# Ago1 (Protein argonaute-1) in Rattus norvegicus

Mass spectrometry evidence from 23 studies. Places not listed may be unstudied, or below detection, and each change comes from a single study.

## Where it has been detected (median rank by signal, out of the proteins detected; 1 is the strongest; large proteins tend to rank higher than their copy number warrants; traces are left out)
- neurointermediate lobe of pituitary; no. 1800 of 7400 (2 studies, 1600 to 1900)
- heart; no. 2000 of 6500 (2 studies, 750 to 3300)
- Sertoli cells; no. 1900 of 4400 (1 study)
- heart primordium; no. 2700 of 7200 (1 study)
- liver; no. 2300 of 4100 (3 studies, 2000 to 2800)
- cerebellum molecular layer; no. 2600 of 5100 (1 study)
- hippocampus; no. 3300 of 8000 (3 studies, 2900 to 3700)
- submandibular gland; no. 2600 of 4700 (1 study)
- medial prefrontal cortex; no. 2600 of 4500 (1 study)
- bone marrow mesenchymal stromal cells; no. 3400 of 7300 (1 study)
- cerebellar white matter; no. 2900 of 4900 (1 study)
- kidney; no. 3600 of 7600 (2 studies, 3200 to 4100)
- frontal cortex; no. 3200 of 5800 (2 studies, 2700 to 3700)
- trigeminal ganglion; no. 3000 of 4800 (1 study)
- cortical neurons; no. 2900 of 4700 (1 study)
- INS-1E cells; no. 4500 of 10000 (1 study)
- glomerulus; no. 3600 of 6200 (1 study)
- primitive heart tube; no. 4900 of 7100 (1 study)

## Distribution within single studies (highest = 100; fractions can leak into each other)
- fractions of INS-1E cells: nucleus 100, cytoplasm 88, whole 54, membranes 35

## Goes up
- 4 h after 13.5 min ischemia-reperfusion vs early time point, without preconditioning — left ventricular myocardium of adult male Sprague-Dawley rats — 1.4× (n=8)

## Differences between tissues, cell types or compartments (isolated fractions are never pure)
- membrane fraction vs total lysate — Rattus norvegicus INS-1E cells — 1.7× lower (n=3)
- nucleus vs total lysate — Rattus norvegicus INS-1E cells — 1.7× higher (n=3)